Vacuolar protein sorting-associated protein 28 homolog 1 (VPS28-1) in Arabidopsis thaliana

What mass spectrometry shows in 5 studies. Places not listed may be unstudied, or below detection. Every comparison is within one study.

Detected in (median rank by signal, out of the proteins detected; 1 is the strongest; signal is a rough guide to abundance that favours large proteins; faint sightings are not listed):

cell suspension culture — rank 3400 of 4800 (1 study)
whole plant — rank 5000 of 10000 (1 study)
seed — rank 4900 of 7800 (1 study)

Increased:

carbon starvation vs control with carbon, in atg5 knockout [Arabidopsis thaliana plants]: quantified only in atg5 carbon starvation (n=4)
nitrogen starvation vs control with nitrogen, in atg5 knockout [Arabidopsis thaliana plants]: 1.6× (n=4)

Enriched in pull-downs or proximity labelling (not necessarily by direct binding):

GFP-FREE1 pull-down vs GFP alone [anti-GFP pull-downs from Arabidopsis thaliana seedlings]: quantified only in GFP-FREE1 (n=3)